== SURF1-like protein (TCDM_07735), Trypanosoma cruzi [V5BIC3] ==

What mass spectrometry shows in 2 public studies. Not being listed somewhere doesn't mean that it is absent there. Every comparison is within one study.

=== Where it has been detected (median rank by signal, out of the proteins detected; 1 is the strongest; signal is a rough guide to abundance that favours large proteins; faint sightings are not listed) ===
cultured cells  rank 820 of 3400 (2 studies, 620 to 1000)
cultured cells (Trypanosoma cruzi with Rattus norvegicus)  rank 1500 of 3100 (1 study)

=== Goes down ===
metacyclic trypomastigotes vs epimastigotes — Trypanosoma cruzi Sylvio X10 metacyclic trypomastigotes purified from culture vs Trypanosoma cruzi Sylvio X10 epimastigotes from axenic culture — 1.6x (n=4)
amastigotes vs epimastigotes — Trypanosoma cruzi Sylvio X10 amastigotes purified from infected H9-C2 cardiomyocyte cultures vs Trypanosoma cruzi Sylvio X10 epimastigotes from axenic culture — 3.1x (n=4)
cell-derived trypomastigotes vs epimastigotes — Trypanosoma cruzi Sylvio X10 cell culture-derived trypomastigotes from infected H9-C2 cardiomyocyte cultures vs Trypanosoma cruzi Sylvio X10 epimastigotes from axenic culture — 2.4x (n=4)